Sus scrofa CUL4B (Cullin 4B)

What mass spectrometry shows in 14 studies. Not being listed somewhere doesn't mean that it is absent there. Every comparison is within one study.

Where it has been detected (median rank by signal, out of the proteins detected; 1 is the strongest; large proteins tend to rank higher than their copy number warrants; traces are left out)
endometrium [no. 830 of 5100 (1 study)]
artery [no. 600 of 2100 (1 study)]
anterior pituitary cells [no. 1400 of 6400 (1 study)]
granulosa cells [no. 1300 of 4300 (1 study)]
lung [no. 1800 of 6100 (1 study)]
pancreatic ductal organoids [no. 2400 of 8300 (1 study)]
breast [no. 1300 of 2200 (1 study)]
pancreas [no. 2300 of 6500 (2 studies, 2000 to 2600)]
cerebral cortex [no. 2000 of 4600 (1 study)]
caudate nucleus [no. 2200 of 5100 (1 study)]
peripheral blood mononuclear cells [no. 1700 of 2800 (1 study)]
kidney [no. 2000 of 3300 (1 study)]
lung [no. 2600 of 4600 (1 study)]
proximal colon [no. 2400 of 3500 (1 study)]
liver [no. 3300 of 5600 (1 study)]